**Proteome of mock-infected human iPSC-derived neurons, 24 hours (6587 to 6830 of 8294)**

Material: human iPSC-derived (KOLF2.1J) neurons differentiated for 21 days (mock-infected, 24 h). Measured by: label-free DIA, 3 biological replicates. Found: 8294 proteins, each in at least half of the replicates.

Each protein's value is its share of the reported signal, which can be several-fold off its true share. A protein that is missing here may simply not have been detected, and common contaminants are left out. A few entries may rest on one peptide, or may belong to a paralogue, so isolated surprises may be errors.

6587. TGOLN2 Trans-Golgi network integral membrane protein 2	3.8 ppm
6588. REPIN1 DNA-binding protein REPIN1	3.8 ppm
6589. TXNL4B Thioredoxin-like protein 4B	3.8 ppm
6590. KCTD2 BTB/POZ domain-containing protein KCTD2	3.8 ppm
6591. HIGD1C/HIGD1A HIG1 domain family member 1C	3.8 ppm
6592. CCDC184 Coiled-coil domain-containing protein 184	3.8 ppm, detected in 2 of 3
6593. ZFYVE27 Protrudin	3.8 ppm
6594. TMEM131 Transmembrane protein 131	3.8 ppm
6595. NEIL2 Endonuclease 8-like 2	3.8 ppm
6596. PIGA Phosphatidylinositol N-acetylglucosaminyltransferase subunit A	3.8 ppm
6597. BRWD3 Bromodomain and WD repeat-containing protein 3	3.8 ppm
6598. CDK19/CDK8 Cyclin-dependent kinase 19	3.8 ppm
6599. B4GALNT4 N-acetyl-beta-glucosaminyl-glycoprotein 4-beta-N-acetylgalactosaminyltransferase 1	3.8 ppm
6600. CD46 Membrane cofactor protein	3.8 ppm
6601. INPP5E Phosphatidylinositol polyphosphate 5-phosphatase type IV	3.8 ppm
6602. TNFAIP1 BTB/POZ domain-containing adapter for CUL3-mediated RhoA degradation protein 2	3.8 ppm
6603. MCC Colorectal mutant cancer protein	3.8 ppm
6604. IMPACT Protein IMPACT	3.8 ppm
6605. TBC1D8 TBC1 domain family member 8	3.8 ppm
6606. LIMCH1 LIM and calponin homology domains-containing protein 1	3.8 ppm
6607. PTPN21 Tyrosine-protein phosphatase non-receptor type 21	3.8 ppm
6608. RNF121/RNF175 E3 ubiquitin ligase RNF121	3.7 ppm
6609. CNOT8 CCR4-NOT transcription complex subunit 8	3.7 ppm
6610. TAF5L TAF5-like RNA polymerase II p300/CBP-associated factor-associated factor 65 kDa subunit 5L	3.7 ppm
6611. PMS1 PMS1 protein homolog 1	3.7 ppm
6612. ITGAV Integrin alpha-V	3.7 ppm
6613. CDK13 Cyclin-dependent kinase 13	3.7 ppm
6614. HDAC11 Histone deacetylase 11	3.7 ppm
6615. CNIH2 Protein cornichon homolog 2	3.7 ppm
6616. MYO16 Unconventional myosin-XVI	3.7 ppm
6617. BRD2 Bromodomain-containing protein 2	3.7 ppm
6618. MIF4GD MIF4G domain-containing protein	3.7 ppm
6619. ADAM19 Disintegrin and metalloproteinase domain-containing protein 19	3.7 ppm
6620. GSE1 Genetic suppressor element 1	3.7 ppm
6621. TAF9/TAF9B Transcription initiation factor TFIID subunit 9	3.7 ppm
6622. GOLPH3L Golgi phosphoprotein 3-like	3.7 ppm
6623. RAB31 Ras-related protein Rab-31	3.7 ppm
6624. B4GALT7 Beta-1,4-galactosyltransferase 7	3.7 ppm, detected in 2 of 3
6625. TMEM231 Transmembrane protein 231	3.7 ppm, detected in 2 of 3
6626. GAL3ST3 Galactose-3-O-sulfotransferase 3	3.7 ppm
6627. ITGA2 Integrin alpha-2	3.7 ppm, detected in 2 of 3
6628. HSPB1 Heat shock protein beta-1	3.7 ppm
6629. SLFN5 Schlafen family member 5	3.7 ppm
6630. CCT6B T-complex protein 1 subunit zeta-2	3.7 ppm
6631. RBMX2 RNA-binding motif protein, X-linked 2	3.7 ppm
6632. PRRT3 Proline-rich transmembrane protein 3	3.7 ppm
6633. SIPA1 Signal-induced proliferation-associated protein 1	3.7 ppm
6634. FBXL4 F-box/LRR-repeat protein 4	3.7 ppm
6635. MTERF3 Transcription termination factor 3, mitochondrial	3.7 ppm
6636. FCSK L-fucose kinase	3.7 ppm
6637. ST8SIA2 Alpha-2,8-sialyltransferase 8B	3.7 ppm
6638. PPP1R12B Protein phosphatase 1 regulatory subunit 12B	3.7 ppm
6639. FBXL17 F-box/LRR-repeat protein 17	3.7 ppm
6640. CHPF Chondroitin sulfate synthase 2	3.7 ppm
6641. PIGM GPI alpha-1,4-mannosyltransferase I, catalytic subunit	3.7 ppm
6642. SUPT20H Transcription factor SPT20 homolog	3.7 ppm
6643. SLITRK4 SLIT and NTRK-like protein 4	3.7 ppm
6644. ZBTB33 Transcriptional regulator Kaiso	3.7 ppm
6645. BORCS6 BLOC-1-related complex subunit 6	3.7 ppm
6646. PRIM2 DNA primase large subunit	3.7 ppm
6647. SLC37A1 Glucose-6-phosphate exchanger SLC37A1	3.7 ppm
6648. PXDN Peroxidasin homolog	3.6 ppm
6649. PTPDC1 Protein tyrosine phosphatase domain-containing protein 1	3.6 ppm
6650. ZBED1 E3 SUMO-protein ligase ZBED1	3.6 ppm
6651. N4BP2 NEDD4-binding protein 2	3.6 ppm
6652. ZDHHC18 Palmitoyltransferase ZDHHC18	3.6 ppm
6653. MCF2L2 Probable guanine nucleotide exchange factor MCF2L2	3.6 ppm
6654. FAM107B Protein FAM107B	3.6 ppm
6655. TMEM161B Transmembrane protein 161B	3.6 ppm
6656. TRMT61B tRNA (adenine(58)-N(1))-methyltransferase, mitochondrial	3.6 ppm
6657. GEMIN8 Gem-associated protein 8	3.6 ppm
6658. ANKRD52 Serine/threonine-protein phosphatase 6 regulatory ankyrin repeat subunit C	3.6 ppm
6659. DDX25 ATP-dependent RNA helicase DDX25	3.6 ppm
6660. CHCHD7 Coiled-coil-helix-coiled-coil-helix domain-containing protein 7	3.6 ppm
6661. MIGA2 Mitoguardin 2	3.6 ppm
6662. TULP4 Tubby-related protein 4	3.6 ppm
6663. DDR1 Epithelial discoidin domain-containing receptor 1	3.6 ppm
6664. DENND6B Protein DENND6B	3.6 ppm
6665. SLC4A10 Sodium-driven chloride bicarbonate exchanger	3.6 ppm
6666. ARAF Serine/threonine-protein kinase A-Raf	3.6 ppm
6667. ERCC5 DNA excision repair protein ERCC-5	3.6 ppm
6668. UBE2T Ubiquitin-conjugating enzyme E2 T	3.6 ppm
6669. KCNN3 Small conductance calcium-activated potassium channel protein 3	3.6 ppm
6670. BNIP2 BCL2/adenovirus E1B 19 kDa protein-interacting protein 2	3.6 ppm, detected in 2 of 3
6671. CARMIL1 F-actin-uncapping protein LRRC16A	3.6 ppm
6672. RADX RPA-related protein RADX	3.6 ppm
6673. DENND4A C-myc promoter-binding protein	3.6 ppm
6674. KLHL25 Kelch-like protein 25	3.6 ppm
6675. REPS2 RalBP1-associated Eps domain-containing protein 2	3.6 ppm
6676. LGI1 Leucine-rich glioma-inactivated protein 1	3.6 ppm
6677. OGFRL1 Opioid growth factor receptor-like protein 1	3.6 ppm
6678. AHNAK Neuroblast differentiation-associated protein AHNAK	3.6 ppm, detected in 2 of 3
6679. HEXD Hexosaminidase D	3.6 ppm
6680. PNMA8A Paraneoplastic antigen-like protein 8A	3.6 ppm
6681. SGCE Epsilon-sarcoglycan	3.6 ppm
6682. ZFYVE26 Zinc finger FYVE domain-containing protein 26	3.6 ppm
6683. FNIP1/FNIP2 Folliculin-interacting protein 1	3.6 ppm
6684. ERCC6 Chimeric ERCC6-PGBD3 protein	3.6 ppm
6685. STAT5A Signal transducer and activator of transcription 5A	3.6 ppm
6686. CCNH Cyclin-H	3.6 ppm
6687. PTPN13 Tyrosine-protein phosphatase non-receptor type 13	3.5 ppm
6688. PLEKHO2 Pleckstrin homology domain-containing family O member 2	3.5 ppm
6689. ABCA5 Cholesterol transporter ABCA5	3.5 ppm
6690. GGA2 ADP-ribosylation factor-binding protein GGA2	3.5 ppm
6691. C1QL1 C1q-related factor	3.5 ppm
6692. CHD6 Chromodomain-helicase-DNA-binding protein 6	3.5 ppm
6693. RUNDC1 RUN domain-containing protein 1	3.5 ppm
6694. TGS1 Trimethylguanosine synthase	3.5 ppm
6695. L1TD1 LINE-1 type transposase domain-containing protein 1	3.5 ppm
6696. MTUS2 Microtubule-associated tumor suppressor candidate 2	3.5 ppm
6697. WDR17 WD repeat-containing protein 17	3.5 ppm
6698. SGSH N-sulphoglucosamine sulphohydrolase	3.5 ppm
6699. CBX4 E3 SUMO-protein ligase CBX4	3.5 ppm
6700. ROR1 Inactive tyrosine-protein kinase transmembrane receptor ROR1	3.5 ppm
6701. DCHS1 Protocadherin-16	3.5 ppm
6702. TMEM74 Transmembrane protein 74	3.5 ppm, detected in 2 of 3
6703. EBF2 Transcription factor COE2	3.5 ppm, detected in 2 of 3
6704. LMBRD1 Lysosomal cobalamin transport escort protein LMBD1	3.5 ppm
6705. DCAF15 DDB1- and CUL4-associated factor 15	3.5 ppm
6706. ETNK2 Ethanolamine kinase 2	3.5 ppm
6707. TCN2 Transcobalamin-2	3.5 ppm
6708. ZDHHC13 Palmitoyltransferase ZDHHC13	3.5 ppm
6709. IQSEC3 IQ motif and SEC7 domain-containing protein 3	3.5 ppm
6710. MID1 E3 ubiquitin-protein ligase Midline-1	3.5 ppm
6711. ALKBH7 Alpha-ketoglutarate-dependent dioxygenase alkB homolog 7, mitochondrial	3.5 ppm
6712. CLN6 Ceroid-lipofuscinosis neuronal protein 6	3.5 ppm
6713. ACSF2 Medium-chain acyl-CoA ligase ACSF2, mitochondrial	3.5 ppm
6714. STIMATE Store-operated calcium entry regulator STIMATE	3.5 ppm
6715. FAM32A Protein FAM32A	3.5 ppm
6716. LSM10 U7 snRNA-associated Sm-like protein LSm10	3.5 ppm
6717. ALG13 UDP-N-acetylglucosamine transferase subunit ALG13	3.5 ppm
6718. MTERF4 Transcription termination factor 4, mitochondrial	3.5 ppm
6719. DZIP3 E3 ubiquitin-protein ligase DZIP3	3.5 ppm
6720. FADS3 Fatty acid desaturase 3	3.5 ppm
6721. STIM2 Stromal interaction molecule 2	3.5 ppm
6722. SMIM12 Small integral membrane protein 12	3.5 ppm
6723. TOPBP1 DNA topoisomerase 2-binding protein 1	3.5 ppm
6724. WAC WW domain-containing adapter protein with coiled-coil	3.5 ppm
6725. KLHL7 Kelch-like protein 7	3.5 ppm
6726. MRPL50 Large ribosomal subunit protein mL50	3.5 ppm
6727. AGFG2 Arf-GAP domain and FG repeat-containing protein 2	3.5 ppm
6728. SYS1 Protein SYS1 homolog	3.5 ppm
6729. CHGB Secretogranin-1	3.5 ppm
6730. VLDLR Very low-density lipoprotein receptor	3.5 ppm
6731. SNX7 Sorting nexin-7	3.5 ppm
6732. CUSTOS Protein CUSTOS	3.5 ppm
6733. BNIP3L BCL2/adenovirus E1B 19 kDa protein-interacting protein 3-like	3.4 ppm
6734. ZFP62 Zinc finger protein 62 homolog	3.4 ppm
6735. KLHDC3 Kelch domain-containing protein 3	3.4 ppm
6736. VCPKMT Protein N-lysine methyltransferase METTL21D	3.4 ppm
6737. PRPF18 Pre-mRNA-splicing factor 18	3.4 ppm
6738. PIGW Glucosaminyl-phosphatidylinositol-acyltransferase PIGW	3.4 ppm
6739. RAB34 Ras-related protein Rab-34	3.4 ppm
6740. DHFR Dihydrofolate reductase	3.4 ppm, detected in 2 of 3
6741. PLEKHG2 Pleckstrin homology domain-containing family G member 2	3.4 ppm
6742. WDR74 WD repeat-containing protein 74	3.4 ppm
6743. DENND6A Protein DENND6A	3.4 ppm
6744. RPS6KA6 Ribosomal protein S6 kinase alpha-6	3.4 ppm
6745. RNF146 E3 ubiquitin-protein ligase RNF146	3.4 ppm
6746. VPS13B Intermembrane lipid transfer protein VPS13B	3.4 ppm
6747. N4BP3 NEDD4-binding protein 3	3.4 ppm
6748. EPG5 Ectopic P granules protein 5 homolog	3.4 ppm
6749. MED6 Mediator of RNA polymerase II transcription subunit 6	3.4 ppm
6750. DCUN1D4 DCN1-like protein 4	3.4 ppm
6751. CA2 Carbonic anhydrase 2	3.4 ppm
6752. NLRX1 NLR family member X1	3.4 ppm
6753. SLC35A1 CMP-sialic acid transporter	3.4 ppm
6754. CSDC2 Cold shock domain-containing protein C2	3.4 ppm
6755. CDH6 Cadherin-6	3.4 ppm
6756. RYBP RING1 and YY1-binding protein	3.4 ppm
6757. GCFC2 Intron Large complex component GCFC2	3.4 ppm
6758. PJA1 E3 ubiquitin-protein ligase Praja-1	3.4 ppm
6759. SCGN Secretagogin	3.4 ppm
6760. RIN2 Ras and Rab interactor 2	3.4 ppm
6761. AREL1 Apoptosis-resistant E3 ubiquitin protein ligase 1	3.4 ppm
6762. CROT Peroxisomal carnitine O-octanoyltransferase	3.4 ppm
6763. MINAR1 Major intrinsically disordered Notch2-binding receptor 1	3.4 ppm
6764. PPP4R3B Serine/threonine-protein phosphatase 4 regulatory subunit 3B	3.4 ppm
6765. GARRE1 Granule associated Rac and RHOG effector protein 1	3.4 ppm
6766. TBC1D2B TBC1 domain family member 2B	3.4 ppm
6767. SOBP Sine oculis-binding protein homolog	3.4 ppm
6768. NSUN6 tRNA (cytosine(72)-C(5))-methyltransferase NSUN6	3.4 ppm
6769. TBC1D1 TBC1 domain family member 1	3.4 ppm
6770. CALCOCO2 Calcium-binding and coiled-coil domain-containing protein 2	3.4 ppm
6771. WSB2 WD repeat and SOCS box-containing protein 2	3.4 ppm
6772. NGEF Ephexin-1	3.4 ppm, detected in 2 of 3
6773. DAB1 Disabled homolog 1	3.3 ppm
6774. MOV10 Helicase MOV-10	3.3 ppm
6775. VMA22 Vacuolar ATPase assembly protein VMA22	3.3 ppm
6776. TM2D1 TM2 domain-containing protein 1	3.3 ppm
6777. GRM7 Metabotropic glutamate receptor 7	3.3 ppm
6778. RILPL1 RILP-like protein 1	3.3 ppm
6779. PDLIM5 PDZ and LIM domain protein 5	3.3 ppm
6780. TRPC4AP Short transient receptor potential channel 4-associated protein	3.3 ppm
6781. ZNF280C Zinc finger protein 280C	3.3 ppm
6782. FAM13C Protein FAM13C	3.3 ppm
6783. MGMT Methylated-DNA--protein-cysteine methyltransferase	3.3 ppm
6784. ARHGAP28 Rho GTPase-activating protein 28	3.3 ppm
6785. MSL2 E3 ubiquitin-protein ligase MSL2	3.3 ppm
6786. LAMTOR4 Ragulator complex protein LAMTOR4	3.3 ppm
6787. MRFAP1 MORF4 family-associated protein 1	3.3 ppm
6788. ADCYAP1R1 Pituitary adenylate cyclase-activating polypeptide type I receptor	3.3 ppm, detected in 2 of 3
6789. CDK4 Cyclin-dependent kinase 4	3.3 ppm, detected in 2 of 3
6790. RGS7BP Regulator of G-protein signaling 7-binding protein	3.3 ppm
6791. KMT2B Histone-lysine N-methyltransferase 2B	3.3 ppm
6792. SENP2 Sentrin-specific protease 2	3.3 ppm
6793. OBI1 ORC ubiquitin ligase 1	3.3 ppm
6794. IFFO2/IFFO1 Intermediate filament family orphan 2	3.3 ppm
6795. PHF10 PHD finger protein 10	3.3 ppm
6796. GFRA2 GDNF family receptor alpha-2	3.3 ppm
6797. TMEM179 Transmembrane protein 179	3.3 ppm
6798. POLI DNA polymerase iota	3.3 ppm
6799. USP3 Ubiquitin carboxyl-terminal hydrolase 3	3.3 ppm
6800. GNAT3 Guanine nucleotide-binding protein G(t) subunit alpha-3	3.3 ppm
6801. SLC24A3 Sodium/potassium/calcium exchanger 3	3.3 ppm
6802. FAM98C Protein FAM98C	3.3 ppm
6803. TMEM151A Transmembrane protein 151A	3.3 ppm
6804. PHF8 Histone lysine demethylase PHF8	3.3 ppm
6805. TAF6 Transcription initiation factor TFIID subunit 6	3.3 ppm
6806. CDKN1B Cyclin-dependent kinase inhibitor 1B	3.3 ppm
6807. MBD2 Methyl-CpG-binding domain protein 2	3.3 ppm
6808. DNAJC21 DnaJ homolog subfamily C member 21	3.3 ppm
6809. BRPF3 Bromodomain and PHD finger-containing protein 3	3.3 ppm
6810. SAP30 Histone deacetylase complex subunit SAP30	3.3 ppm
6811. COX16 Cytochrome c oxidase assembly protein COX16 homolog, mitochondrial	3.2 ppm, detected in 2 of 3
6812. SHMT1 Serine hydroxymethyltransferase, cytosolic	3.2 ppm
6813. CCDC120 Coiled-coil domain-containing protein 120	3.2 ppm
6814. UBAP1 Ubiquitin-associated protein 1	3.2 ppm
6815. PTPRR Receptor-type tyrosine-protein phosphatase R	3.2 ppm
6816. KLHL13 Kelch-like protein 13	3.2 ppm
6817. BICD2 Protein bicaudal D homolog 2	3.2 ppm
6818. PAQR4 Progestin and adipoQ receptor family member 4	3.2 ppm
6819. ITGB1BP1 Integrin beta-1-binding protein 1	3.2 ppm
6820. PCDHGC4 Protocadherin gamma-C4	3.2 ppm
6821. DSTYK Dual serine/threonine and tyrosine protein kinase	3.2 ppm
6822. ZFP91 E3 ubiquitin-protein ligase ZFP91	3.2 ppm
6823. HOMEZ Homeobox and leucine zipper protein Homez	3.2 ppm, detected in 2 of 3
6824. KLHDC9 Kelch domain-containing protein 9	3.2 ppm
6825. CCDC177 Coiled-coil domain-containing protein 177	3.2 ppm
6826. KDM6A Lysine-specific demethylase 6A	3.2 ppm
6827. TRIP11 Thyroid receptor-interacting protein 11	3.2 ppm
6828. PAWR PRKC apoptosis WT1 regulator protein	3.2 ppm
6829. ZBTB34 Zinc finger and BTB domain-containing protein 34	3.2 ppm
6830. VPS37D Vacuolar protein sorting-associated protein 37D	3.2 ppm